# Otub1 – Ubiquitin thioesterase OTUB1, Mus musculus (entries 1 to 233 of 467)

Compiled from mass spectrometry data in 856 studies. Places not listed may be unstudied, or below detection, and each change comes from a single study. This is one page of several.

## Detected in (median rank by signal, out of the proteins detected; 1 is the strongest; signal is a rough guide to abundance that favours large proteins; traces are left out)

- midbrain: no. 71 of 5100 (1 study)
- oocytes and preimplantation embryos: no. 80 of 2600 (1 study)
- germinal vesicle oocytes: no. 110 of 3800 (2 studies, 95 to 120)
- late 2-cell embryo: no. 160 of 5200 (2 studies, 160 to 170)
- late 1-cell embryo: no. 190 of 5200 (2 studies, 150 to 240)
- small cell lung cancer cells: no. 210 of 5700 (1 study)
- MII oocytes: no. 190 of 3800 (4 studies, 140 to 250)
- morula: no. 150 of 2400 (4 studies, 110 to 180)
- 2-cell embryo: no. 130 of 1800 (2 studies, 120 to 150)
- metaphase II oocytes: no. 130 of 1600 (1 study)
- peripheral nerve: no. 180 of 2900 (1 study)
- 1-cell embryo: no. 150 of 2000 (2 studies, 120 to 180)
- oocytes: no. 150 of 2000 (7 studies, 62 to 810)
- 8-cell embryo: no. 150 of 1900 (4 studies, 140 to 180)
- 4-cell embryo: no. 150 of 1700 (4 studies, 140 to 160)
- nucleus pulposus: no. 240 of 4300 (1 study)
- pancreatic cancer organoids: no. 270 of 5100 (1 study)
- dentate gyrus granule cell layer: no. 230 of 3700 (1 study)
- full-grown oocytes: no. 230 of 3200 (2 studies, 210 to 240)
- hippocampal CA pyramidal cell layer: no. 250 of 3800 (1 study)
- hippocampal neurons: no. 360 of 7300 (2 studies, 170 to 550)
- frontal cortex: no. 280 of 4200 (3 studies, 240 to 470)
- hypothalamus: no. 270 of 3900 (9 studies, middle half 220 to 350)
- hippocampus: no. 280 of 4100 (47 studies, middle half 240 to 390)
- pancreatic epithelial cells: no. 330 of 5400 (1 study)
- forebrain excitatory neurons: no. 300 of 4700 (1 study)
- somatosensory cortex: no. 72 of 250 (1 study)
- sciatic nerve: no. 350 of 5500 (6 studies, 230 to 760)
- cultured hippocampal neurons: no. 330 of 4400 (1 study)
- inhibitory forebrain neurons: no. 300 of 3800 (1 study)
- cerebral cortex: no. 330 of 4400 (16 studies, middle half 280 to 580)
- striatum: no. 350 of 4700 (11 studies, middle half 250 to 520)
- ventral tegmental area: no. 290 of 3200 (1 study)
- spleen T cells: no. 320 of 3300 (1 study)
- KPK cells: no. 330 of 3700 (1 study)
- cortex: no. 280 of 2500 (5 studies, 240 to 380)
- corpus callosum: no. 400 of 5100 (2 studies, 390 to 400)
- cortical cultures: no. 360 of 4200 (1 study)
- mini-oocytes: no. 440 of 6000 (1 study)
- hippocampal graft (Homo sapiens with Mus musculus): no. 500 of 7600 (1 study)
- nucleus accumbens: no. 240 of 1700 (4 studies, 170 to 290)
- orthotopic ovarian tumor: no. 170 of 930 (1 study)
- brain: no. 380 of 4400 (47 studies, middle half 280 to 490)
- AML12 cells: no. 370 of 4100 (3 studies, 260 to 520)
- blastocyst: no. 380 of 4200 (5 studies, 340 to 1100)
- cortical cultures (Mus musculus with Human alphaherpesvirus 1): no. 380 of 4100 (1 study)
- hippocampal slice culture: no. 250 of 1800 (1 study)
- olfactory bulb: no. 360 of 3600 (3 studies, 250 to 610)
- medial prefrontal cortex: no. 300 of 2400 (1 study)
- lens fiber cells: no. 290 of 2300 (1 study)
- medial forebrain bundle: no. 240 of 1500 (1 study)
- mixed forebrain culture: no. 360 of 3300 (1 study)
- lens: no. 340 of 3100 (2 studies, 230 to 450)
- primary neurons: no. 440 of 5000 (2 studies, 430 to 450)
- pancreatic cancer cells: no. 540 of 7100 (1 study)
- cerebellum: no. 380 of 3500 (12 studies, middle half 350 to 560)
- caudate putamen: no. 250 of 1500 (1 study)
- MutuDC cells: no. 530 of 6400 (1 study)
- brainstem: no. 470 of 5000 (2 studies, 370 to 570)
- ventral mesencephalon: no. 270 of 1500 (1 study)
- spinal cord macrophages: no. 640 of 8400 (1 study)
- posterior presomitic mesoderm: no. 600 of 7400 (1 study)
- anterior presomitic mesoderm: no. 610 of 7500 (1 study)
- reprogrammed hepatocytes: no. 440 of 3800 (1 study)
- activated splenocytes: no. 510 of 5000 (1 study)
- astrocytes: no. 590 of 6800 (2 studies, 200 to 980)
- bone marrow inflammatory monocytes: no. 580 of 6700 (1 study)
- somites: no. 620 of 7500 (1 study)
- neural retina: no. 570 of 6200 (2 studies, 340 to 800)
- cortico-hippocampal neurons: no. 450 of 3800 (1 study)
- LM3 cells: no. 550 of 5800 (1 study)
- RAW264.7 cells (Mus musculus with Streptococcus suis): no. 390 of 2800 (1 study)
- embryonic cerebral cortex: no. 580 of 6200 (2 studies, 300 to 860)
- iKras PDAC cells: no. 530 of 5100 (1 study)
- peritoneal macrophages: no. 630 of 6800 (1 study)
- Hepa 1-6 cells: no. 600 of 6100 (2 studies, 570 to 620)
- bEnd.3 cells: no. 560 of 5300 (2 studies)
- paw skin: no. 640 of 6900 (2 studies, 590 to 680)
- calvarial osteoblasts: no. 540 of 4800 (1 study)
- marginal zone B cells: no. 540 of 4900 (1 study)
- splenic marginal zone B cells: no. 540 of 4900 (1 study)
- neocortex: no. 560 of 5100 (1 study)
- mammary tumor cells: no. 410 of 2800 (2 studies, 300 to 520)
- cortical neurons: no. 560 of 4900 (9 studies, middle half 430 to 680)
- thymus: no. 710 of 7800 (3 studies, 350 to 800)
- rectus femoris muscle: no. 420 of 2700 (1 study)
- MEF cells: no. 590 of 5100 (1 study)
- tear fluid: no. 300 of 1300 (2 studies, 280 to 320)
- pericytes: no. 600 of 5000 (1 study)
- thalamus: no. 610 of 5200 (2 studies, 270 to 950)
- prefrontal cortex: no. 640 of 5600 (4 studies, 490 to 910)
- embryo: no. 630 of 5400 (2 studies, 180 to 1100)
- visceral adipose tissue: no. 680 of 6300 (2 studies, 490 to 870)
- spinal cord: no. 500 of 3300 (6 studies, 200 to 550)
- pre-B cells: no. 480 of 3000 (2 studies, 310 to 640)
- neural progenitor cells: no. 420 of 2400 (3 studies, 250 to 1100)
- round spermatids: no. 680 of 6100 (2 studies, 530 to 840)
- mast cells: no. 710 of 6600 (1 study)
- mIMCD-3 cells: no. 620 of 5100 (2 studies, 430 to 820)
- motor cortex: no. 400 of 2100 (1 study)
- bone marrow neutrophils: no. 540 of 3700 (4 studies, 420 to 1000)
- embryo head: no. 770 of 7400 (1 study)
- retinal progenitor cells: no. 620 of 4700 (1 study)
- dorsal root ganglion: no. 810 of 7900 (3 studies, 640 to 880)
- embryonic fibroblasts: no. 640 of 5000 (25 studies, middle half 490 to 1100)
- ovary: no. 770 of 6900 (2 studies, 600 to 940)
- subcutaneous adipose tissue: no. 730 of 6200 (2 studies, 520 to 940)
- suprachiasmatic nucleus: no. 360 of 1500 (1 study)
- blood progenitor cells: no. 850 of 8300 (1 study)
- CD4+ T cells: no. 730 of 6100 (9 studies, middle half 640 to 1100)
- Hoxb8-derived macrophages: no. 680 of 5100 (2 studies, 400 to 950)
- testis: no. 730 of 5900 (7 studies, 380 to 1300)
- BV-2 cells: no. 740 of 6000 (5 studies, 450 to 950)
- CLU177 cells: no. 610 of 4100 (1 study)
- epididymal white adipose tissue: no. 660 of 4800 (5 studies, 280 to 1200)
- forepaw: no. 560 of 3500 (1 study)
- head: no. 730 of 5800 (1 study)
- AML cells: no. 720 of 5600 (1 study)
- cortical neurons (Mus musculus with West Nile virus): no. 680 of 4800 (1 study)
- C2C12 myotubes: no. 590 of 3700 (4 studies, 240 to 1800)
- bone marrow: no. 650 of 4400 (4 studies, 590 to 790)
- splenic red pulp macrophages: no. 790 of 6400 (1 study)
- bone marrow pro/pre-B cells: no. 640 of 4200 (1 study)
- pancreatic islets: no. 750 of 5700 (6 studies, 500 to 1400)
- cultured microglia: no. 830 of 7000 (1 study)
- tail tendon: no. 480 of 2300 (1 study)
- forearm bone: no. 810 of 6400 (1 study)
- cardiac outflow tract: no. 800 of 6200 (1 study)
- spleen: no. 810 of 6300 (12 studies, middle half 660 to 1100)
- lung neutrophils: no. 660 of 4000 (2 studies, 630 to 690)
- dentate gyrus: no. 640 of 3800 (2 studies, 330 to 960)
- neuroblastoma tumor: no. 950 of 8200 (2 studies, 920 to 980)
- back skin: no. 630 of 3600 (1 study)
- activated B cells: no. 930 of 7800 (2 studies, 880 to 980)
- spermatocytes: no. 890 of 7000 (1 study)
- spleen B cells: no. 830 of 5900 (2 studies, 590 to 1100)
- 3T3-L1 adipocytes: no. 590 of 3000 (1 study)
- femur: no. 860 of 6200 (1 study)
- pelvis: no. 860 of 6100 (1 study)
- NIH-3T3 cells: no. 750 of 4600 (8 studies, middle half 630 to 1000)
- CD8+ T cells: no. 890 of 6500 (15 studies, middle half 640 to 1300)
- retina: no. 620 of 3100 (15 studies, middle half 490 to 700)
- forebrain: no. 760 of 4700 (2 studies, 300 to 1200)
- NCU10K cells: no. 680 of 3600 (1 study)
- T-cell blasts: no. 720 of 4100 (1 study)
- neural stem cells: no. 670 of 3600 (4 studies, 580 to 770)
- spinal cord stem cell cultures: no. 790 of 4900 (1 study)
- Neuro-2a cells: no. 820 of 5200 (4 studies, 340 to 1900)
- cytotoxic T cells: no. 930 of 6600 (5 studies, 670 to 1000)
- renal proximal tubule cells: no. 520 of 2000 (1 study)
- peritoneal exudate cells: no. 800 of 4700 (1 study)
- Th2 cells: no. 980 of 7200 (2 studies, 690 to 1300)
- microglia: no. 870 of 5600 (10 studies, middle half 730 to 980)
- quadriceps muscle: no. 650 of 3100 (3 studies, 500 to 740)
- CT26 cells: no. 540 of 2100 (1 study)
- macrophages: no. 870 of 5500 (2 studies, 650 to 1100)
- kidney medullary cells: no. 760 of 4200 (1 study)
- cochlea: no. 420 of 1300 (1 study)
- γδT17 cells: no. 920 of 6100 (1 study)
- skin fibroblasts: no. 870 of 5400 (1 study)
- diaphragm: no. 940 of 6100 (1 study)
- heart infarct border zone: no. 640 of 2900 (1 study)
- preMegE bone marrow progenitors: no. 780 of 4200 (1 study)
- MIN6 cells: no. 900 of 5600 (2 studies, 600 to 1200)
- gastruloids: no. 860 of 5000 (1 study)
- Hoxb8 progenitor cells: no. 830 of 4800 (1 study)
- podocytes: no. 900 of 5500 (2 studies, 760 to 1000)
- cortical GFP-negative cells: no. 770 of 3900 (2 studies, 660 to 870)
- J774A.1 cells (Mus musculus with Mycobacterium smegmatis): no. 250 of 430 (1 study)
- tenocytes: no. 960 of 6200 (1 study)
- Ba/F3 cells: no. 860 of 4900 (3 studies, 680 to 1000)
- preCFU-E bone marrow progenitors: no. 820 of 4400 (1 study)
- pluripotent stem cells: no. 1000 of 7000 (1 study)
- gonadal adipose tissue: no. 990 of 6400 (1 study)
- lung fibroblasts: no. 1000 of 7100 (1 study)
- C2C12 cells: no. 970 of 6100 (2 studies, 390 to 1600)
- hematopoietic progenitor cells: no. 1000 of 6600 (1 study)
- alveolar macrophages: no. 800 of 4000 (1 study)
- GT1-7 cells: no. 770 of 3700 (1 study)
- fibroblasts: no. 1000 of 6400 (2 studies, 960 to 1100)
- extensor digitorum longus muscle: no. 750 of 3400 (2 studies, 700 to 800)
- leukemia stem cells: no. 1000 of 6100 (2 studies, 780 to 1200)
- bronchoalveolar lavage fluid: no. 560 of 1900 (2 studies, 500 to 620)
- B cells: no. 1000 of 6000 (3 studies, 700 to 1400)
- pancreas: no. 1100 of 7400 (2 studies, 1100 to 1200)
- glomeruli: no. 1300 of 9700 (1 study)
- stomach: no. 1100 of 7700 (3 studies, 850 to 1500)
- subcutaneous white adipose tissue: no. 1000 of 6100 (3 studies, 970 to 1200)
- brain interstitial fluid: no. 300 of 510 (1 study)
- colon (Mus musculus with Citrobacter rodentium): no. 910 of 4700 (1 study)
- gastrocnemius muscle: no. 730 of 3100 (6 studies, 220 to 870)
- liver sinusoidal endothelial cells: no. 1100 of 6500 (1 study)
- large intestine: no. 1100 of 7300 (1 study)
- kidney glomerulus: no. 1300 of 8800 (1 study)
- lung adenocarcinoma cells: no. 1000 of 5500 (1 study)
- spermatogonia: no. 1000 of 5900 (2 studies, 700 to 1400)
- spinal cord neural stem cells: no. 990 of 5400 (1 study)
- Hoxb8-FL cells: no. 700 of 2600 (1 study)
- circle of Willis: no. 860 of 4000 (1 study)
- cecum: no. 890 of 4200 (1 study)
- calvaria: no. 930 of 4600 (1 study)
- soleus muscle: no. 820 of 3500 (8 studies, middle half 690 to 970)
- muscle stem cells: no. 1100 of 5900 (2 studies, 740 to 1400)
- gonadal white adipocytes: no. 1200 of 7600 (1 study)
- kidney: no. 1000 of 5100 (27 studies, middle half 830 to 1200)
- saliva: no. 730 of 2700 (1 study)
- EpH4 cells: no. 600 of 1800 (1 study)
- right ventricle: no. 970 of 4800 (4 studies, 490 to 2600)
- intestine: no. 1200 of 7600 (3 studies, 1200 to 2200)
- cortical thymic epithelial cells: no. 770 of 2900 (1 study)
- natural killer cells: no. 970 of 4600 (1 study)
- ML-1 cells: no. 1200 of 7000 (1 study)
- Pfa1 cells: no. 910 of 4100 (1 study)
- aorta: no. 860 of 3600 (5 studies, 480 to 1500)
- naive CD8+ T cells: no. 980 of 4700 (2 studies, 900 to 1100)
- intestinal organoids: no. 970 of 4600 (3 studies, 740 to 1400)
- splenic CD4+ T cells: no. 590 of 1700 (1 study)
- Hoxb8-derived neutrophils: no. 910 of 3900 (1 study)
- heart: no. 880 of 3600 (33 studies, middle half 770 to 1300)
- jejunum: no. 1100 of 5400 (3 studies, 1100 to 2700)
- glomerulus: no. 1100 of 5100 (4 studies, 490 to 2700)
- activated T cells: no. 720 of 2300 (1 study)
- primary myoblasts: no. 1100 of 5000 (2 studies, 440 to 1700)
- Paneth cells (Mus musculus with Salmonella enterica): no. 1000 of 4600 (1 study)
- Purkinje cells: no. 770 of 2600 (1 study)
- preosteoclasts: no. 1100 of 5600 (1 study)
- Paneth cells: no. 1000 of 4600 (1 study)
- peritoneal mast cells: no. 1000 of 4700 (1 study)
- monocytic MDSCs: no. 660 of 1900 (1 study)
- CGR8 cells: no. 1200 of 6000 (1 study)
- reticulocytes: no. 680 of 2000 (1 study)
- cardiomyocytes: no. 650 of 1800 (3 studies, 640 to 1100)
- small intestine: no. 1200 of 6000 (2 studies, 1000 to 1300)